# NADH-cytochrome b5 reductase (CYB5R3), Felis catus [A0A337RZ16]

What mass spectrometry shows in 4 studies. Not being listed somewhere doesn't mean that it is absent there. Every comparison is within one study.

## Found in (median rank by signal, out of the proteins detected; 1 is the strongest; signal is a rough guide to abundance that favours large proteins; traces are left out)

• adipose tissue	rank 88 of 350 (1 study)
• oocytes	rank 290 of 3200 (1 study)
• renal medulla	rank 320 of 2400 (1 study)
• connective tissue	rank 340 of 1800 (1 study)
• renal cortex	rank 420 of 2600 (1 study)
• skeletal muscle	rank 600 of 2100 (1 study)
• blood serum	rank 840 of 1600 (1 study)